Title: CL 76:1

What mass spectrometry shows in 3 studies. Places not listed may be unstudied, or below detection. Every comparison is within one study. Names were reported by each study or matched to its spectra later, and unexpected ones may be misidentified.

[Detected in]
• kidney (Mus musculus) [2 studies]
• sciatic nerve (Mus musculus) [2 studies]
• blood plasma (Mus musculus) [1 study]